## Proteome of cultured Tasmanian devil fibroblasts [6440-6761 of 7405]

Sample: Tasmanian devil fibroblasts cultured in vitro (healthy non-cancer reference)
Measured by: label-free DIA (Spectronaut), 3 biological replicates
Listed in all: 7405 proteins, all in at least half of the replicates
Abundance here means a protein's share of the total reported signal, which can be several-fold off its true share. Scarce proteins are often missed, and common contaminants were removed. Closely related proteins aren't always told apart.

rank	gene	description	abundance (ppm)	seen in
6440	AMOTL1	Angiomotin like 1	3.8	2/3
6441	ZFYVE1	Zinc finger FYVE-type containing 1	3.8	3/3
6442	GNPTG	N-acetylglucosamine-1-phosphate transferase subunit gamma	3.8	3/3
6443	DDA1	DET1- and DDB1-associated protein 1	3.8	3/3
6444	AFAP1L2	Actin filament associated protein 1 like 2	3.8	3/3
6445	A0A7N4V5Z5	Chromo domain-containing protein	3.8	3/3
6446	LOC100913881	BRCT domain-containing protein	3.8	3/3
6447	SETX	Senataxin	3.8	3/3
6448	RHBDD3	Uncharacterized protein	3.8	2/3
6449	SUPT7L	SPT7 like, STAGA complex subunit gamma	3.8	3/3
6450	DIP2C	Disco interacting protein 2 homolog C	3.8	3/3
6451	FBXO4	F-box protein 4	3.8	3/3
6452	A0A7N4PHQ7	DnaJ heat shock protein family (Hsp40) member B14	3.8	3/3
6453	USP45	Ubiquitin carboxyl-terminal hydrolase	3.8	3/3
6454	CRY1	Cryptochrome circadian regulator 1	3.8	3/3
6455	LRP10	LDL receptor related protein 10	3.8	3/3
6456	LRRC8C	Leucine rich repeat containing 8 VRAC subunit C	3.8	3/3
6457	PLEKHG5	Pleckstrin homology and RhoGEF domain containing G5	3.8	2/3
6458	EPS8	Epidermal growth factor receptor pathway substrate 8	3.8	3/3
6459	POP4	Ribonuclease P protein subunit p29	3.8	3/3
6460	UVRAG	UV radiation resistance associated	3.8	3/3
6461	RAD54L2	RAD54 like 2	3.8	3/3
6462	SAMD8	Sterile alpha motif domain containing 8	3.8	3/3
6463	TBC1D25	Rab-GAP TBC domain-containing protein	3.8	3/3
6464	SIRPA	Ig-like domain-containing protein	3.8	3/3
6465	RRAGD	Ras-related GTP-binding protein	3.8	3/3
6466	NFRKB	Nuclear factor related to kappaB binding protein	3.8	3/3
6467	ABCA1	ATP binding cassette subfamily A member 1	3.8	3/3
6468	SGSM3	RUN and TBC1 domain-containing protein 3	3.8	2/3
6469	DIS3L	DIS3 like exosome 3'-5' exoribonuclease	3.8	3/3
6470	ULK1	non-specific serine/threonine protein kinase	3.8	3/3
6471	RC3H2	RING-type E3 ubiquitin transferase	3.7	3/3
6472	NPM2	Nucleoplasmin core domain-containing protein	3.7	3/3
6473	SECISBP2L	SECIS binding protein 2 like	3.7	3/3
6474	SIX4	SIX homeobox 4	3.7	2/3
6475	MAGI1	Membrane associated guanylate kinase, WW and PDZ domain containing 1	3.7	3/3
6476	ADGRA3	Adhesion G protein-coupled receptor A3	3.7	3/3
6477	MYH11	Myosin heavy chain 11	3.7	3/3
6478	FBXO38	F-box protein 38	3.7	3/3
6479	A0A7N4V887	Proline rich 12	3.7	3/3
6480	HDAC4	Histone deacetylase	3.7	3/3
6481	KDM5A	[histone H3]-trimethyl-L-lysine(4) demethylase	3.7	2/3
6482	RGS12	Regulator of G protein signaling 12	3.7	3/3
6483	CIBAR1	CBY1 interacting BAR domain containing 1	3.7	3/3
6484	ING2	Inhibitor of growth protein	3.7	3/3
6485	CCNT1	Cyclin-T1	3.7	3/3
6486	LOC100927166	C2H2 AKAP95-type domain-containing protein	3.7	3/3
6487	ASB6	Ankyrin repeat and SOCS box containing 6	3.7	3/3
6488	ARHGAP21	Rho GTPase activating protein 21	3.7	3/3
6489	BACH1	BTB domain and CNC homolog 1	3.7	3/3
6490	SKA1	Spindle and kinetochore-associated protein 1	3.7	3/3
6491	ITPKC	Kinase	3.7	3/3
6492	TMLHE	Trimethyllysine dioxygenase, mitochondrial	3.7	3/3
6493	LOC100918570	Envelope protein pan-Mars-Env2	3.7	2/3
6494	HNMT	Histamine N-methyltransferase	3.7	3/3
6495	SETD6	N-lysine methyltransferase SETD6	3.7	3/3
6496	GGNBP2	Gametogenetin-binding protein 2	3.7	3/3
6497	CHTF18	Chromosome transmission fidelity factor 18	3.7	3/3
6498	DOCK4	Dedicator of cytokinesis 4	3.7	3/3
6499	LOC100919534	AIG1-type G domain-containing protein	3.7	3/3
6500	PPP1R13B	Protein phosphatase 1 regulatory subunit 13B	3.7	2/3
6501	SLC35A1	Solute carrier family 35 member A1	3.7	3/3
6502	INPP4B	Inositol polyphosphate-4-phosphatase type II B	3.7	3/3
6503	EPB41L4B	FERM domain-containing protein	3.7	3/3
6504	UBR3	E3 ubiquitin-protein ligase	3.7	3/3
6505	BCR	DH domain-containing protein	3.7	2/3
6506	ALG6	Alpha-1,3-glucosyltransferase	3.7	2/3
6507	CLCN4	Chloride channel protein	3.6	3/3
6508	SYNRG	Synergin gamma	3.6	3/3
6509	CASQ2	Calsequestrin	3.6	3/3
6510	CDKN1A	Cyclin dependent kinase inhibitor 1A	3.6	3/3
6511	TDRD7	Tudor domain-containing protein 7	3.6	3/3
6512	TMCC1	Transmembrane and coiled-coil domain family 1	3.6	3/3
6513	ARID4B	AT-rich interaction domain 4B	3.6	3/3
6514	WBP4	WW domain binding protein 4	3.6	3/3
6515	CIT	Citron Rho-interacting kinase	3.6	3/3
6516	MTERF3	Mitochondrial transcription termination factor 3	3.6	3/3
6517	PCDH9	Protocadherin 9	3.6	2/3
6518	BTBD10	BTB domain containing 10	3.6	2/3
6519	TFB1M	rRNA adenine N(6)-methyltransferase	3.6	3/3
6520	GALNT17	Polypeptide N-acetylgalactosaminyltransferase	3.6	2/3
6521	MED19	Mediator of RNA polymerase II transcription subunit 19	3.6	3/3
6522	PSMB8	Proteasome subunit beta	3.6	3/3
6523	CEP55	Centrosomal protein 55	3.6	3/3
6524	GAREM1	GRB2 associated regulator of MAPK1 subtype 1	3.6	3/3
6525	LOC111719032	Selenoprotein I	3.6	2/3
6526	ANKH	ANKH inorganic pyrophosphate transport regulator	3.6	3/3
6527	ZNF292	Zinc finger protein 292	3.6	3/3
6528	WDR24	GATOR complex protein WDR24	3.6	3/3
6529	MORC2	CW-type domain-containing protein	3.6	3/3
6530	SPATA13	Spermatogenesis associated 13	3.6	3/3
6531	POT1	Protection of telomeres protein 1	3.6	3/3
6532	ECD	Ecdysoneless cell cycle regulator	3.6	3/3
6533	DNAAF2	Protein kintoun	3.6	3/3
6534	RNF114	E3 ubiquitin-protein ligase RNF114	3.6	3/3
6535	NSMAF	Neutral sphingomyelinase activation associated factor	3.6	3/3
6536	PCBD1	4a-hydroxytetrahydrobiopterin dehydratase	3.6	3/3
6537	FRMD1	FERM domain-containing protein	3.6	3/3
6538	DTD1	D-aminoacyl-tRNA deacylase	3.6	3/3
6539	ATF6	Activating transcription factor 6	3.6	3/3
6540	WIPF2	WAS/WASL interacting protein family member 2	3.6	3/3
6541	BIRC5	Baculoviral IAP repeat-containing protein 5	3.5	3/3
6542	CEP131	Centrosomal protein 131	3.5	3/3
6543	KLHL20	Kelch like family member 20	3.5	3/3
6544	IRS1	Insulin receptor substrate 1	3.5	3/3
6545	A0A7N4PHA9	Cullin family profile domain-containing protein	3.5	3/3
6546	LYSMD1	LysM domain-containing protein	3.5	2/3
6547	KDM3A	Lysine-specific demethylase	3.5	3/3
6548	PELI1	E3 ubiquitin-protein ligase pellino homolog	3.5	3/3
6549	CAPN7	Calpain catalytic domain-containing protein	3.5	3/3
6550	SMCR8	SMCR8-C9orf72 complex subunit	3.5	3/3
6551	A0A7N4NUW8	FA complementation group F	3.5	3/3
6552	AP4E1	Adaptor related protein complex 4 subunit epsilon 1	3.5	3/3
6553	CHST12	Carbohydrate sulfotransferase	3.5	3/3
6554	TADA3	Transcriptional adapter 3	3.5	3/3
6555	C5H12orf57	Protein C10	3.5	3/3
6556	ELOVL6	Elongation of very long chain fatty acids protein 6	3.5	3/3
6557	CNOT6	poly(A)-specific ribonuclease	3.5	3/3
6558	CHST3	Sulfotransferase	3.5	3/3
6559	ECM1	Extracellular matrix protein 1	3.5	3/3
6560	A0A7N4P7D0	Actin-related protein 2/3 complex subunit	3.5	3/3
6561	NFATC3	Nuclear factor of activated T cells 3	3.5	3/3
6562	TMEM141	Transmembrane protein 141	3.5	3/3
6563	WDR20	WD repeat domain 20	3.5	3/3
6564	ATP2B2	Calcium-transporting ATPase	3.5	3/3
6565	WDR45B	WD repeat domain 45B	3.5	3/3
6566	FEZ2	Fasciculation and elongation protein zeta 2	3.5	3/3
6567	ERCC6L	ERCC excision repair 6 like, spindle assembly checkpoint helicase	3.5	3/3
6568	MGRN1	E3 ubiquitin-protein ligase	3.5	3/3
6569	CDK5RAP1	CDK5 regulatory subunit associated protein 1	3.5	3/3
6570	ADIPOR1	Adiponectin receptor 1	3.5	3/3
6571	NCOA2	Nuclear receptor coactivator	3.5	3/3
6572	ABCC10	ATP binding cassette subfamily C member 10	3.5	3/3
6573	MRPL57	Mitochondrial ribosomal protein L57	3.5	3/3
6574	ABHD17A	Abhydrolase domain containing 17A, depalmitoylase	3.5	3/3
6575	IFT20	Intraflagellar transport 20	3.5	3/3
6576	VDR	Vitamin D3 receptor	3.5	3/3
6577	INO80	Chromatin-remodeling ATPase INO80	3.5	3/3
6578	C4H6orf136	Uncharacterized protein	3.5	3/3
6579	HERC3	HECT and RLD domain containing E3 ubiquitin protein ligase 3	3.5	3/3
6580	PTK2B	non-specific protein-tyrosine kinase	3.4	3/3
6581	NCAPH2	Condensin-2 complex subunit H2	3.4	2/3
6582	TOMM40L	Translocase of outer mitochondrial membrane 40 like	3.4	3/3
6583	TAF1	Transcription initiation factor TFIID subunit	3.4	3/3
6584	TSEN2	tRNA-splicing endonuclease subunit Sen2	3.4	3/3
6585	LTO1	LTO1 maturation factor of ABCE1	3.4	3/3
6586	MRS2	Magnesium transporter	3.4	2/3
6587	MCOLN1	Mucolipin TRP cation channel 1	3.4	3/3
6588	QSOX1	Sulfhydryl oxidase	3.4	3/3
6589	TBC1D32	TBC1 domain family member 32	3.4	3/3
6590	ATG2B	Autophagy related 2B	3.4	3/3
6591	TRNAU1AP	tRNA selenocysteine 1-associated protein 1	3.4	3/3
6592	LOC100922849	RNA binding motif protein 4	3.4	3/3
6593	COBLL1	Cordon-bleu WH2 repeat protein like 1	3.4	3/3
6594	CRTC3	CREB regulated transcription coactivator 3	3.4	3/3
6595	ZC3H6	Zinc finger CCCH-type containing 6	3.4	3/3
6596	C1H12orf43	Protein CUSTOS	3.4	3/3
6597	ANKS3	Ankyrin repeat and sterile alpha motif domain containing 3	3.4	3/3
6598	UNC45B	Protein unc-45 homolog B	3.4	3/3
6599	TADA1	Transcriptional adapter 1	3.4	3/3
6600	ELF2	E74 like ETS transcription factor 2	3.4	3/3
6601	ZNHIT3	HIT-type domain-containing protein	3.4	3/3
6602	RPUSD2	RNA pseudouridine synthase domain containing 2	3.4	3/3
6603	ABHD2	Abhydrolase domain containing 2, acylglycerol lipase	3.4	3/3
6604	SMARCAD1	SWI/SNF-related matrix-associated actin-dependent regulator of chromatin subfamily A containing DEAD/H box 1	3.4	3/3
6605	PDRG1	p53 and DNA damage-regulated protein 1	3.4	3/3
6606	R3HDM1	R3H domain containing 1	3.4	3/3
6607	GCC1	GRIP and coiled-coil domain containing 1	3.4	3/3
6608	TRIAP1	TP53 regulated inhibitor of apoptosis 1	3.3	2/3
6609	SH3GL2	SH3 domain containing GRB2 like 2, endophilin A1	3.3	3/3
6610	FAM83H	Family with sequence similarity 83 member H	3.3	3/3
6611	LOC111720241	G-protein coupled receptors family 1 profile domain-containing protein	3.3	3/3
6612	TEC	Tyrosine-protein kinase	3.3	3/3
6613	ZNF143	Zinc finger protein 143	3.3	3/3
6614	HKDC1	hexokinase	3.3	3/3
6615	ATAD2	ATPase family AAA domain containing 2	3.3	3/3
6616	RASGRP2	RAS guanyl releasing protein 2	3.3	2/3
6617	MID1	RING-type E3 ubiquitin transferase	3.3	2/3
6618	LOC100918797	F-box domain-containing protein	3.3	3/3
6619	RAP1GAP	RAP1 GTPase activating protein	3.3	2/3
6620	NSD3	Nuclear receptor binding SET domain protein 3	3.3	3/3
6621	A0A7N4V593	RRM domain-containing protein	3.3	2/3
6622	DALRD3	DALR anticodon binding domain containing 3	3.3	3/3
6623	TRAF7	TNF receptor associated factor 7	3.3	3/3
6624	LIAS	Lipoyl synthase, mitochondrial	3.3	3/3
6625	PIAS4	Protein inhibitor of activated STAT 4	3.3	3/3
6626	SP2	Sp2 transcription factor	3.3	3/3
6627	MAP3K20	Mitogen-activated protein kinase kinase kinase 20	3.3	3/3
6628	WDR59	WD repeat domain 59	3.3	3/3
6629	CACTIN	Splicing factor Cactin	3.3	3/3
6630	RERE	Arginine-glutamic acid dipeptide repeats	3.3	2/3
6631	G3VH36	Plus3 domain-containing protein	3.3	2/3
6632	NBR1	NBR1 autophagy cargo receptor	3.3	3/3
6633	FBH1	DNA 3'-5' helicase	3.3	3/3
6634	OPHN1	Oligophrenin-1	3.3	3/3
6635	RASGEF1C	Protein kinase domain-containing protein	3.3	3/3
6636	KATNIP	Katanin interacting protein	3.3	3/3
6637	AKT3	non-specific serine/threonine protein kinase	3.3	3/3
6638	DNAJC15	DnaJ heat shock protein family (Hsp40) member C15	3.3	3/3
6639	WDR83	WD repeat domain 83	3.3	3/3
6640	WDTC1	WD and tetratricopeptide repeats 1	3.3	3/3
6641	TMEM45A	Transmembrane protein 45A	3.3	3/3
6642	TRMT10A	tRNA methyltransferase 10 homolog A	3.3	3/3
6643	RASSF8	Ras association domain family member 8	3.3	3/3
6644	TMEM132A	Transmembrane protein 132A	3.3	3/3
6645	TMEM231	Transmembrane protein 231	3.2	3/3
6646	DHX35	RNA helicase	3.2	3/3
6647	DCP1B	5'-(N(7)-methylguanosine 5'-triphospho)-[mRNA] hydrolase	3.2	3/3
6648	MRM2	Mitochondrial rRNA methyltransferase 2	3.2	2/3
6649	LETMD1	LETM1 domain containing 1	3.2	3/3
6650	GPSM1	G protein signaling modulator 1	3.2	2/3
6651	PTGDS	Lipocalin/cytosolic fatty-acid binding domain-containing protein	3.2	3/3
6652	BBS9	Bardet-Biedl syndrome 9	3.2	2/3
6653	ALKBH8	Alkylated DNA repair protein alkB homolog 8	3.2	3/3
6654	GARRE1	Granule associated Rac and RHOG effector 1	3.2	3/3
6655	PLEKHG3	Pleckstrin homology and RhoGEF domain containing G3	3.2	3/3
6656	CEP76	Centrosomal protein of 76 kDa	3.2	3/3
6657	BMI1	BMI1 proto-oncogene, polycomb ring finger	3.2	3/3
6658	EEF1AKMT2	EEF1A lysine methyltransferase 2	3.2	3/3
6659	TXNDC16	Thioredoxin domain containing 16	3.2	3/3
6660	ATF7	Cyclic AMP-dependent transcription factor ATF-7	3.2	3/3
6661	ETS1	ETS proto-oncogene 1, transcription factor	3.2	3/3
6662	A0A7N4NTJ2	RNase NYN domain-containing protein	3.2	3/3
6663	EPB41L5	Erythrocyte membrane protein band 4.1 like 5	3.2	3/3
6664	MTERF2	Mitochondrial transcription termination factor 2	3.2	3/3
6665	SLC25A46	Solute carrier family 25 member 46	3.2	3/3
6666	ZNHIT6	HIT-type domain-containing protein	3.2	3/3
6667	SH3TC1	SH3 domain and tetratricopeptide repeats 1	3.2	2/3
6668	STARD4	START domain-containing protein	3.2	3/3
6669	LPL	Lipoprotein lipase	3.2	3/3
6670	KCTD9	Potassium channel tetramerization domain containing 9	3.2	3/3
6671	MTRF1L	Mitochondrial translation release factor 1 like	3.2	3/3
6672	RARS2	arginine--tRNA ligase	3.2	3/3
6673	SUPT3H	SPT3 homolog, SAGA and STAGA complex component	3.2	3/3
6674	TAF2	Transcription initiation factor TFIID subunit 2	3.2	3/3
6675	HERPUD1	Homocysteine inducible ER protein with ubiquitin like domain 1	3.2	3/3
6676	MEGF8	Multiple EGF like domains 8	3.1	3/3
6677	IFT80	Intraflagellar transport 80	3.1	3/3
6678	ADCY3	Adenylate cyclase type 3	3.1	3/3
6679	SLC39A9	Zinc transporter ZIP9	3.1	3/3
6680	LOC111720122	Zinc finger protein 260-like	3.1	2/3
6681	PDZD11	PDZ domain-containing protein	3.1	3/3
6682	ESCO2	Establishment of sister chromatid cohesion N-acetyltransferase 2	3.1	2/3
6683	SUZ12	Polycomb protein VEFS-Box domain-containing protein	3.1	3/3
6684	WDR35	WD repeat-containing protein 35	3.1	3/3
6685	BBS2	Bardet-Biedl syndrome 2 protein homolog	3.1	3/3
6686	UBASH3B	Ubiquitin associated and SH3 domain containing B	3.1	3/3
6687	SLC25A38	Mitochondrial glycine transporter	3.1	2/3
6688	AMMECR1L	AMMECR1 domain-containing protein	3.1	3/3
6689	PPP1R13L	Protein phosphatase 1 regulatory subunit 13 like	3.1	3/3
6690	RSBN1	Round spermatid basic protein 1	3.1	3/3
6691	NUDT1	Oxidized purine nucleoside triphosphate hydrolase	3.1	3/3
6692	ATG4C	Cysteine protease	3.1	3/3
6693	GNA12	G protein subunit alpha 12	3.1	3/3
6694	NRCAM	Neuronal cell adhesion molecule	3.1	2/3
6695	NDFIP2	Nedd4 family interacting protein 2	3.1	2/3
6696	XIRP1	Xin actin binding repeat containing 1	3.1	3/3
6697	TBCEL	Tubulin folding cofactor E like	3.1	2/3
6698	TSEN54	tRNA splicing endonuclease subunit 54	3.1	3/3
6699	LOC100934314	RNA helicase	3.1	3/3
6700	ATF2	Cyclic AMP-dependent transcription factor ATF-2	3.1	3/3
6701	MRPL32	Mitochondrial ribosomal protein L32	3.1	3/3
6702	BCL7A	BAF chromatin remodeling complex subunit BCL7A	3.1	2/3
6703	RNF14	RBR-type E3 ubiquitin transferase	3.1	3/3
6704	ALS2	Alsin Rho guanine nucleotide exchange factor ALS2	3.1	2/3
6705	TMEM120B	Transmembrane protein 120B	3.1	3/3
6706	MTCL1	Microtubule crosslinking factor 1	3.1	2/3
6707	TGS1	Trimethylguanosine synthase	3.1	3/3
6708	STX11	Syntaxin 11	3.1	3/3
6709	RNF112	RING-type domain-containing protein	3	3/3
6710	ZKSCAN1	Zinc finger with KRAB and SCAN domains 1	3	3/3
6711	CACNB2	Voltage-dependent L-type calcium channel subunit beta-2	3	3/3
6712	TXNDC11	Thioredoxin domain containing 11	3	3/3
6713	FGFR1OP2	FGFR1 oncogene partner 2	3	3/3
6714	CBX2	Chromobox 2	3	3/3
6715	SENP6	SUMO specific peptidase 6	3	3/3
6716	KIN	Kin17 DNA and RNA binding protein	3	3/3
6717	HAUS1	HAUS augmin like complex subunit 1	3	2/3
6718	WDR6	Uncharacterized protein	3	3/3
6719	BRD1	Bromodomain containing 1	3	3/3
6720	SEPTIN6	Septin	3	3/3
6721	YAF2	RanBP2-type domain-containing protein	3	3/3
6722	UBR2	E3 ubiquitin-protein ligase	3	3/3
6723	TANC2	Tetratricopeptide repeat, ankyrin repeat and coiled-coil containing 2	3	3/3
6724	EIF2AK4	non-specific serine/threonine protein kinase	3	3/3
6725	DSN1	DSN1 component of MIS12 kinetochore complex	3	3/3
6726	MFN2	Mitofusin 2	3	3/3
6727	FAM210B	Family with sequence similarity 210 member B	3	3/3
6728	HPS3	Hermansky-Pudlak syndrome 3 protein homolog	3	3/3
6729	GOLGA1	Golgin A1	3	3/3
6730	EFS	Embryonal Fyn-associated substrate	3	2/3
6731	RCC1L	RCC1 like	3	3/3
6732	MSANTD7	Myb/SANT DNA binding domain containing 7	3	3/3
6733	DHX37	Activating signal cointegrator 1 complex subunit 3	3	3/3
6734	YEATS2	YEATS domain containing 2	3	2/3
6735	ZFC3H1	Putative zinc-finger domain-containing protein	3	3/3
6736	F2	Prothrombin	3	2/3
6737	LZTR1	Leucine zipper like transcription regulator 1	3	3/3
6738	SGCE	Sarcoglycan epsilon	3	2/3
6739	ENTPD7	Ectonucleoside triphosphate diphosphohydrolase 7	3	3/3
6740	ERICH1	Glutamate rich 1	3	3/3
6741	XRCC4	X-ray repair cross complementing 4	3	3/3
6742	ORMDL2	ORM1-like protein	3	3/3
6743	FBXO9	F-box only protein	3	2/3
6744	HYKK	Hydroxylysine kinase	3	3/3
6745	TMEM127	Transmembrane protein 127	3	3/3
6746	UVSSA	UV-stimulated scaffold protein A	3	3/3
6747	CASP2	Caspase 2	2.9	3/3
6748	SIPA1L2	Signal induced proliferation associated 1 like 2	2.9	2/3
6749	SULF2	Extracellular sulfatase	2.9	2/3
6750	LOC100920817	C2H2-type domain-containing protein	2.9	3/3
6751	FSD1L	Fibronectin type III and SPRY domain containing 1 like	2.9	2/3
6752	SEMA3G	Semaphorin 3G	2.9	3/3
6753	RBL2	RB transcriptional corepressor like 2	2.9	3/3
6754	CNKSR3	CNKSR family member 3	2.9	3/3
6755	CPEB4	Cytoplasmic polyadenylation element binding protein 4	2.9	3/3
6756	ITGBL1	Integrin subunit beta like 1	2.9	3/3
6757	HMG20B	High mobility group 20B	2.9	3/3
6758	CCDC71L	Coiled-coil domain containing 71 like	2.9	2/3
6759	TENT2	Terminal nucleotidyltransferase 2	2.9	3/3
6760	RHBDF2	Inactive rhomboid protein	2.9	3/3
6761	PLCG2	1-phosphatidylinositol 4,5-bisphosphate phosphodiesterase gamma	2.9	2/3